INTS8, Integrator complex subunit 8 in Homo sapiens

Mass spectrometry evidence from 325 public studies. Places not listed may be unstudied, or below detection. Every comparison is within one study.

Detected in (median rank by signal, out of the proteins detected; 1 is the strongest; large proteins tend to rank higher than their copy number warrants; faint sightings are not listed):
- head and neck squamous cell carcinoma tumor | rank 620 of 9200 (1 study)
- MEG-01 cells | rank 890 of 7400 (1 study)
- LGG275 astrocytoma cells | rank 1400 of 5300 (1 study)
- HL-60 cells | rank 1600 of 5600 (2 studies, 430 to 2700)
- K029A cells | rank 1900 of 6600 (1 study)
- low-grade serous ovarian cancer cells | rank 1500 of 3400 (1 study)
- NCI-H1568 cells | rank 2300 of 7200 (1 study)
- KYSE-270 cells | rank 2600 of 8300 (1 study)
- LS174T cells | rank 2200 of 6000 (1 study)
- T-REx-293 cells | rank 2200 of 5200 (1 study)
- THP-1 macrophages (Homo sapiens with Vaccinia virus) | rank 2600 of 7200 (1 study)
- NALM-6 cells | rank 2900 of 8100 (1 study)
- CD4+ CAR-T cells | rank 2300 of 5100 (1 study)
- D283 Med cells | rank 3200 of 9600 (1 study)
- N/TERT-1 keratinocytes | rank 2700 of 6900 (1 study)
- JJN-3 cells | rank 3000 of 8400 (1 study)
- TIG-3 cells | rank 2700 of 6700 (1 study)
- ARPE-19 cells | rank 2800 of 6600 (2 studies, 1300 to 4200)
- fibroblasts (Homo sapiens with Human betaherpesvirus 5) | rank 2800 of 6900 (1 study)
- Panc 10.05 cells | rank 2500 of 5500 (1 study)
- MelJuSo cells | rank 2800 of 6700 (1 study)
- MFM223 and MDA-MB-231 cells | rank 2900 of 6900 (1 study)
- LNCaP AI cells | rank 3000 of 6700 (1 study)
- MCF-7 cells | rank 3100 of 7400 (11 studies, middle half 2800 to 4100)
- melanoma cells | rank 3100 of 7400 (1 study)
- NCI-H929 cells | rank 3400 of 8500 (1 study)
- GP2d cells | rank 2900 of 6200 (1 study)
- OVCAR-8 cells | rank 3000 of 6300 (2 studies, 2000 to 4000)
- LP-1 cells | rank 3400 of 8100 (1 study)
- KCNR cells | rank 3600 of 8700 (1 study)
- U1 cells (Homo sapiens with Human immunodeficiency virus 1) | rank 3100 of 6400 (1 study)
- lymphoma cell lines | rank 3700 of 9100 (1 study)
- skin tumor | rank 3100 of 6500 (1 study)
- SU.86.86 cells | rank 3400 of 7900 (1 study)
- SNU-C5 cells (Homo sapiens with Escherichia coli) | rank 3700 of 9100 (1 study)
- Mast97 cells | rank 3600 of 8700 (1 study)
- 1321N1 cells | rank 4000 of 11000 (1 study)
- A549 cells (Homo sapiens with Influenza A virus) | rank 3600 of 8800 (2 studies, 2500 to 4800)
- renal proximal tubular epithelial cells | rank 3400 of 7500 (1 study)
- COR-L24 cells | rank 3600 of 8500 (1 study)
- peripheral blood mononuclear cells | rank 3000 of 5900 (3 studies, 2600 to 3800)
- HT-1080 cells | rank 3600 of 8500 (2 studies, 3400 to 3800)
- SUM159PT cells | rank 3000 of 6000 (2 studies, 2600 to 3400)
- renal proximal tubular epithelial cells (Homo sapiens with BK polyomavirus) | rank 3400 of 7500 (1 study)
- 22Rv1 cells | rank 3300 of 7000 (2 studies, 3100 to 3500)
- U937 cells | rank 3300 of 6800 (2 studies, 3000 to 3600)
- MAST109 cells | rank 3700 of 8700 (1 study)
- SNU-C5 cells | rank 3600 of 8000 (1 study)
- mesangial cells | rank 3300 of 6800 (1 study)
- cervical squamous cell carcinoma cells | rank 3200 of 6300 (1 study)
- PEO1 cells | rank 3200 of 6300 (1 study)
- BT-474 cells | rank 3200 of 6100 (3 studies, 3100 to 4600)
- T24 cells | rank 3600 of 7700 (2 studies, 3000 to 4200)
- THP-1 macrophages | rank 3100 of 5600 (3 studies, 2600 to 3400)
- THP-1 cells | rank 3200 of 6100 (5 studies, 2000 to 4800)
- SH-SY5Y cells | rank 3700 of 8000 (10 studies, middle half 3400 to 3900)
- K562 cells | rank 3500 of 7300 (11 studies, middle half 3300 to 4200)
- embryonic stem cells | rank 3900 of 9000 (3 studies, 3200 to 4000)
- TEX cells | rank 3400 of 6800 (1 study)
- MCF10A cells | rank 3600 of 7200 (5 studies, 3400 to 4800)
- iPSC-derived neuronal cells | rank 3700 of 7600 (1 study)
- BT-20 cells | rank 3800 of 8100 (1 study)
- MCF7 and T47D cells | rank 3700 of 7400 (1 study)
- A375 cells | rank 3800 of 8000 (4 studies, 3300 to 4200)
- HaCaT cells (Homo sapiens with Human alphaherpesvirus 1) | rank 3500 of 6600 (1 study)
- urothelial cells (Homo sapiens with BK polyomavirus) | rank 3700 of 7500 (1 study)
- HepG2 cells | rank 3900 of 8200 (7 studies, 270 to 5200)
- iPSC-derived neural cells | rank 3900 of 8300 (1 study)
- Huh7 cells (Homo sapiens with MERS coronavirus) | rank 3600 of 6900 (1 study)
- CD4+ T cells | rank 3800 of 7700 (2 studies, 2900 to 4800)
- LNCaP cells | rank 3500 of 6400 (4 studies, 3300 to 4600)
- HFFF-TERT fibroblasts | rank 3600 of 6900 (2 studies, 3300 to 4000)
- HCT116 cells | rank 3600 of 6700 (15 studies, middle half 3400 to 4000)
- OPM-2 cells | rank 3900 of 8100 (1 study)
- urothelial cells | rank 3800 of 7500 (1 study)
- TT cells | rank 4000 of 8100 (1 study)
- H460 cells | rank 3600 of 6500 (1 study)
- HFFF-TERT fibroblasts (Homo sapiens with human cytomegalovirus) | rank 3400 of 5800 (1 study)
- HT-29 cells | rank 4200 of 9100 (3 studies, 3300 to 4300)
- LM2 cells | rank 3800 of 7400 (1 study)
- NCI-H660 cells | rank 4300 of 9500 (1 study)
- SW480 cells | rank 4000 of 7900 (5 studies, 2800 to 5100)
- Merkel cell carcinoma xenograft tumor (Homo sapiens with Mus musculus) | rank 4700 of 11000 (1 study)
- cultured breast cell line | rank 3800 of 6900 (1 study)
- iPSC-derived cardiomyocytes | rank 4800 of 11000 (1 study)
- SK-MEL-2 cells | rank 3700 of 6600 (1 study)
- OCI-Ly1 cells | rank 4100 of 7900 (1 study)
- peripheral blood leukemia cells | rank 3500 of 5700 (2 studies, 3200 to 3700)
- bone marrow mesenchymal stromal cells | rank 3500 of 5800 (1 study)
- HFFF-TERT fibroblasts (Homo sapiens with Vaccinia virus) | rank 3800 of 6900 (2 studies, 3500 to 4100)
- differentiated neural progenitor cells | rank 3500 of 5900 (1 study)
- HAP1 cells | rank 3900 of 7100 (9 studies, middle half 2900 to 4600)
- 1BR3-hTERT cells | rank 4000 of 7400 (1 study)
- lung | rank 4300 of 8800 (3 studies, 3200 to 5600)
- VCaP cells | rank 3900 of 7100 (1 study)
- bone marrow plasma cells | rank 3600 of 5900 (1 study)
- A431 cells | rank 4100 of 8000 (2 studies, 3500 to 4800)
- patient-derived tumoroids | rank 3800 of 6600 (1 study)
- naive T cells | rank 3400 of 5400 (1 study)
- A2780 cells | rank 4100 of 7600 (2 studies, 4000 to 4100)
- neural progenitor cells | rank 4000 of 7500 (2 studies, 4000 to 4100)
- fibroblasts | rank 4000 of 7300 (3 studies, 3400 to 4000)
- lentoid bodies | rank 4400 of 8700 (1 study)
- lung adenocarcinoma cells | rank 3900 of 7100 (2 studies, 2900 to 5000)
- BE(2)-C cells | rank 4000 of 7400 (1 study)
- MIA PaCa-2 cells | rank 3900 of 6900 (4 studies, 2500 to 4500)
- fibroblasts (Homo sapiens with Murine respirovirus) | rank 4000 of 7300 (1 study)
- T47D cells | rank 3600 of 5700 (2 studies, 3500 to 3700)
- MEL202 R625G-DEG cells | rank 4200 of 7900 (1 study)
- induced neurons | rank 4100 of 7600 (3 studies, 2300 to 5500)
- Jurkat cells | rank 4000 of 7100 (10 studies, middle half 3600 to 4400)
- Huh7 cells | rank 4000 of 7300 (6 studies, 3300 to 5000)
- MM.1S cells | rank 4200 of 7600 (2 studies, 3600 to 4700)
- RKO cells | rank 3900 of 6600 (4 studies, 2100 to 4500)
- KBM-7 cells | rank 4100 of 7500 (1 study)
- exocrine pancreas | rank 3600 of 5800 (2 studies, 3200 to 4100)
- SCaBER cells | rank 3500 of 5400 (1 study)
- cultured cancer cells | rank 4400 of 8300 (1 study)
- HaCaT cells | rank 4300 of 8100 (2 studies, 3600 to 5100)
- MOLT-4 cells | rank 3800 of 6100 (1 study)
- iPSC-derived microglia | rank 4000 of 6700 (2 studies, 3600 to 4300)
- PC-3 cells | rank 4100 of 7200 (4 studies, 2400 to 4600)
- OV81.2 cells | rank 4100 of 7200 (1 study)
- dermal microvascular endothelial cells | rank 3900 of 6500 (1 study)
- Hep3B2.1-7 cells | rank 3900 of 6600 (1 study)
- HEK293T cells | rank 4300 of 7800 (11 studies, middle half 3800 to 4700)
- MDA-MB-231 cells | rank 4200 of 7700 (7 studies, 2600 to 5900)
- liver sinusoidal endothelial cells | rank 4000 of 6800 (1 study)
- granulosa cells | rank 3700 of 5700 (1 study)
- KM12 cells | rank 4000 of 6700 (1 study)
- HMC3 cells | rank 4400 of 8200 (1 study)
- memory T cells | rank 3700 of 5500 (1 study)
- SW620 cells | rank 4200 of 7200 (2 studies)
- DLD-1 cells | rank 4700 of 8900 (3 studies, 3500 to 5500)
- Flp-In T-REx 293 cells | rank 4500 of 8300 (1 study)
- CD8+ CAR-T cells | rank 3900 of 6400 (1 study)
- H441 cells | rank 4400 of 7700 (2 studies, 4000 to 4800)
- pancreatic tumor | rank 4300 of 7600 (1 study)
- breast tumor | rank 4100 of 6700 (1 study)
- hTERT RPE-1 cells | rank 4400 of 7800 (2 studies, 3700 to 5100)
- HEK293 cells | rank 4200 of 7200 (21 studies, middle half 3700 to 4500)
- EA.hy926 cells | rank 4400 of 7900 (2 studies, 4200 to 4700)
- U2OS cells | rank 4300 of 7400 (7 studies, 1700 to 5900)
- IMR-90 cells | rank 4400 of 7500 (1 study)
- fibroblasts (Homo sapiens with human cytomegalovirus) | rank 4100 of 6600 (1 study)
- colorectal cancer organoids | rank 4000 of 6400 (1 study)
- foreskin fibroblasts | rank 4800 of 9000 (1 study)
- MDA-MB-468 cells | rank 4100 of 6700 (3 studies, 3800 to 5200)
- trophectoderm-like cells | rank 4700 of 8600 (1 study)
- colon organoids | rank 4400 of 7500 (1 study)
- PANC-1 cells | rank 4700 of 8400 (3 studies, 3800 to 5300)
- Huh7 cells (Homo sapiens with SARS coronavirus) | rank 4100 of 6500 (1 study)
- GSC456 glioblastoma stem cells | rank 4300 of 7000 (1 study)
- placenta barrier model | rank 4300 of 7200 (1 study)
- HEL cells | rank 3800 of 5500 (1 study)
- MV4-11 cells | rank 4400 of 7400 (3 studies, 4000 to 4700)
- MDA-MB-231-LM2 cells | rank 3800 of 5600 (1 study)
- OVCAR-3 cells | rank 4800 of 8700 (2 studies, 3900 to 5600)
- CD34+ hematopoietic stem/progenitor cells | rank 4300 of 7000 (1 study)
- SNU-423 cells | rank 4200 of 6600 (1 study)
- BLM cells | rank 4500 of 7700 (1 study)
- synovial membrane | rank 4300 of 7000 (1 study)
- PSN1 cells | rank 4800 of 8900 (1 study)
- brain endothelial cells | rank 4800 of 8500 (1 study)
- SK-N-BE(2) cells | rank 4200 of 6600 (2 studies, 3700 to 4700)
- SK-N-BE(2) cells (Homo sapiens with Human alphaherpesvirus 3) | rank 3900 of 5600 (1 study)
- synovial fibroblasts | rank 4000 of 6000 (1 study)
- LPS141 cells | rank 4700 of 8200 (1 study)
- NCI-H1975 cells | rank 4600 of 7900 (1 study)
- NCI-H2030 cells | rank 4600 of 7900 (1 study)
- kidney tubular epithelial cells | rank 5000 of 9200 (1 study)
- DKFZ-BT40 cells | rank 3900 of 5600 (1 study)
- HUVEC | rank 5000 of 8900 (2 studies, 4600 to 5300)
- aortic endothelial cells | rank 4900 of 8600 (1 study)
- induced pluripotent stem cells | rank 4700 of 7800 (9 studies, middle half 4600 to 4800)
- mesenchymal stem cells | rank 4200 of 6300 (1 study)
- OV231 cells | rank 4500 of 7200 (1 study)
- ovarian tumor | rank 4800 of 8100 (2 studies, 4200 to 5400)
- umbilical vein endothelial cells | rank 4300 of 6500 (1 study)
- LS1034 cells | rank 4700 of 7900 (1 study)
- A549 cells | rank 4600 of 7400 (8 studies, middle half 4500 to 4800)
- pancreatic islets | rank 4500 of 6900 (1 study)
- LS180 cells | rank 5600 of 11000 (1 study)
- BT-549 cells | rank 4600 of 7500 (1 study)
- articular chondrocytes | rank 4600 of 7200 (1 study)
- DU145 cells | rank 4200 of 6000 (1 study)
- kidney endothelial cells | rank 5000 of 8500 (1 study)
- NB4 cells | rank 4200 of 6000 (1 study)
- Ramos cells | rank 4400 of 6600 (1 study)
- gastric cancer cell lines | rank 4700 of 7500 (1 study)
- iPSC-derived endothelial cells | rank 4500 of 6700 (1 study)
- lung endothelial cells | rank 5000 of 8500 (1 study)
- GAMG cells | rank 4400 of 6600 (1 study)
- organotypic epidermis | rank 4500 of 6700 (1 study)
- SK-MEL-147 cells | rank 4900 of 8000 (1 study)
- SW1463 cells | rank 5100 of 8600 (1 study)
- blood outgrowth endothelial cells | rank 5000 of 8300 (1 study)
- leukemic stem/progenitor cells | rank 4900 of 7800 (1 study)
- liver endothelial cells | rank 5100 of 8400 (1 study)
- AsPC-1 cells | rank 4500 of 6700 (1 study)
- medulloblastoma tumor | rank 5100 of 8300 (1 study)
- embryoid bodies | rank 4700 of 7200 (1 study)
- SK-MEL-28 cells | rank 5800 of 11000 (1 study)
- Calu-3 cells (Homo sapiens with Severe acute respiratory syndrome coronavirus 2) | rank 4800 of 7400 (1 study)
- pancreatic neuroendocrine neoplasm | rank 4700 of 7000 (1 study)
- WM239A cells | rank 4700 of 7200 (1 study)
- cardiac endothelial cells | rank 5200 of 8400 (1 study)
- A-498 cells | rank 4900 of 7400 (1 study)
- medulloblastoma | rank 5000 of 7700 (2 studies, 4900 to 5000)
- HFFF2 cells (Homo sapiens with Human betaherpesvirus 5) | rank 4700 of 6800 (1 study)
- mobilized peripheral blood CD34+ cells | rank 5200 of 8300 (1 study)
- endothelial colony forming cells | rank 5200 of 8300 (1 study)
- iPSC-derived cardiac cells | rank 4700 of 6800 (1 study)
- glioblastoma cells | rank 4900 of 7200 (1 study)
- RC-K8 cells | rank 5100 of 7800 (1 study)
- hESC-derived organoids | rank 5000 of 7200 (1 study)
- valve interstitial cells | rank 5100 of 7600 (1 study)
- iPSC-derived macrophages | rank 5700 of 9100 (1 study)
- Calu-3 cells | rank 5100 of 7400 (1 study)
- prostate cancer cells | rank 5900 of 9600 (1 study)
- HFFF-TERT fibroblasts (Homo sapiens with Human betaherpesvirus 5) | rank 5300 of 7800 (1 study)
- Huh7 cells (Homo sapiens with Severe acute respiratory syndrome coronavirus 2) | rank 5300 of 7600 (1 study)
- iPSC-derived neurons | rank 5500 of 8100 (3 studies, 3000 to 5600)
- colorectal tumor | rank 6600 of 10000 (1 study)

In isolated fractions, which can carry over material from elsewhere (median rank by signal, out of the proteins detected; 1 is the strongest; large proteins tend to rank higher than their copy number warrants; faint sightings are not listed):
- Huh7 cells, nucleus | rank 970 of 4200 (1 study)
- HEK293 cells, chromatin | rank 1300 of 4500 (1 study)

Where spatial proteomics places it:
- nucleus | U2OS cells, NCI-H1975 cells, Flp-In 293 cells, HEK293 cells
- nucleus, including speckles | HCC827 cells, NCI-H322 cells
- high-density nucleosol, including ribosome | MCF7 cells, U251 cells

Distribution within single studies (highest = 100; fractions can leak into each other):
- KYSE-270 cells 100, SU.86.86 cells 58, COR-L24 cells 53, TT cells 42
- Panc 10.05 cells 100, PANC-1 cells 38, AsPC-1 cells 28, MIA PaCa-2 cells 25, down to SW1990 cells 4
- fractions of neural stem cells: nucleus 100, whole 46, cytosol 31
- fractions of HEK293T cells: REEP5-positive ER membrane vesicles 100, microsomes 77, whole 44

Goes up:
- dBET6-resistant vs parental — human A1847 ovarian cancer cells — quantified only in dBET6-resistant (n=4)
- thalidomide-degrader-resistant vs parental — human A1847 ovarian cancer cells — quantified only in Thal-resistant (n=4)
- triple-negative breast tumor vs matched adjacent non-tumor tissue — surgically resected breast tissue from patients with triple-negative breast cancer — 1.7× (n=9)
- FAM134A/B/C, TEX264 and CCPG1 quintuple knockout vs wild type — day-12 induced neurons derived from human H9 embryonic stem cells — 1.4× (n=3)
- iPSC 201B7 vs parental dermal fibroblasts — human induced pluripotent stem cells 201B7 vs human dermal fibroblasts HDF1388 in culture — 2.2× (n=3)
- HSV-1 (MOI 1, 5 days) vs mock infection — human iPSC-derived (KOLF2.1J) neurons differentiated for 21 days — 1.7× (n=3)
- day 7 of differentiation vs day 0 iPSCs — human Ff-I01 iPSCs differentiated into hepatocyte-like cells in 2D culture — 1.5× (n=3)
- day 9 of differentiation vs day 0 iPSCs — human Ff-I01 iPSCs differentiated into hepatocyte-like cells in 2D culture — 1.4× (n=3)
- differentiated vs undifferentiated, wild type — human SH-SY5Y neuroblastoma cells — 1.7× (n=3)
- H2O2 (5 min) vs untreated — chromatin fraction of human U2OS cells — 1.6× (n=4)
- H2O2 (20 min) vs untreated — chromatin fraction of human U2OS cells — 1.7× (n=4)

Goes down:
- goblet cells vs stem cells — goblet cells of human colon organoids grown in vitro vs stem cells of human colon organoids grown in vitro — 1.5× (n=3)
- DMAG-17 (3 days) vs untreated — proliferative early-passage human IMR90 lung fibroblasts — 1.9× (n=3)
- induced hepatocytes vs iPSCs, both control — induced hepatocytes differentiated from human iPSCs in culture vs human induced pluripotent stem cells — 1.6× (n=5)
- day 14 of neuronal differentiation vs undifferentiated iPSCs — human KOLF2.1J iPSCs differentiated into neurons in culture — 1.7× (n=5)
- tamoxifen-resistant (TAMR) vs parental, both serum-starved and unstimulated — human MCF7 breast cancer cells — 1.6× (n=3)
- radioresistant vs parental (radiosensitive) — human MDA-MB-231 triple-negative breast cancer cells — 1.6× (n=3)
- EZH2 inhibitor vs DMSO — human OCI-Ly18 diffuse large B cell lymphoma cells — 2.7× (n=4)
- RMC-7977 (168 h) vs DMSO — human PANC-1 pancreatic cancer cells — 1.5× (n=3)
- day 8 vs day 0 of neuronal induction, 2D culture — human ReNcell neural stem cells differentiated into neurons — 1.6× (n=2)
- day 18 vs day 0 of neuronal induction, 2D culture — human ReNcell neural stem cells differentiated into neurons — 1.6× (n=2)
- reconditioning with whole blood vs decellularized — tissue-engineered human veins — 1.7× (n=15)
- aging vs control — human WI-38 fibroblast cells — 1.9×

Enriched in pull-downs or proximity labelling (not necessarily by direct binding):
- APEX2-ILK induced vs not induced — streptavidin pull-downs of BN2-labeled proteins from human cells with doxycycline-inducible APEX2-ILK — 8.6× (n=3)
- INTS10 pull-down vs GFP control — tandem affinity purifications from human HEK Flp-In cells — quantified only in INTS10 bait (n=4)
- nucleosome pull-down vs empty beads — streptavidin-bead pull-downs from human HEK293T cell lysate — quantified only in nucleosome (n=3)
- chromatosome (unmodified H1.2) pull-down vs empty beads — streptavidin-bead pull-downs from human HEK293T cell lysate — quantified only in chromatosome unmodified (n=3)
- VPS72 antibody IP vs GFP antibody IP — native mononucleosome chromatin immunoprecipitates from human HEK293T cells — quantified only in VPS72 IP (n=2)
- TurboID-TRIM52 pull-down vs TurboID-EGFP pull-down, both with epoxomicin — streptavidin pull-downs of biotinylated proteins from human RKO cells expressing TurboID-TRIM52 vs streptavidin pull-downs of biotinylated proteins from human RKO cells expressing TurboID-EGFP — 6.4× (n=3)
- HA-RPB3 pull-down vs untagged control pull-down — anti-HA pull-downs of the chromatin fraction from human U2OS SPT6-AID cells — quantified only in HA-RPB3 control (n=3)

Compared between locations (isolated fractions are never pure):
- nucleus vs cytosol, resting cells — Homo sapiens CD4+ T cells — 5.9× higher (n=3)
- foreskin fibroblasts vs H9 embryonic stem cells — Homo sapiens — 1.4× lower (n=3)
- nuclear fraction vs cytoplasmic fraction — Homo sapiens HEK293F cells — quantified only in nucleus input (n=4)
- microsomes vs cell lysate — human HEK293T cells expressing cleavable epitope-tagged REEP5 — 1.6× higher (n=3)
- HepG2 cells vs PH5CH hepatocytes — Homo sapiens — 3.1× lower (n=3)
- HUVECs vs iPSCs — Homo sapiens — 3.3× lower (n=3)
- CD44-negative GLAST-negative oligodendrocyte-like cells vs CD44-positive GLAST-positive astrocyte-like cells — sorted cells of the IDH1-mutant astrocytoma-derived line LGG275 after growth factor withdrawal — 1.7× higher (n=3)
- nucleus vs whole cell input — human neural stem cells — 2.2× higher (n=4)
- nucleus vs cytosol — human neural stem cells — 3.2× higher (n=4)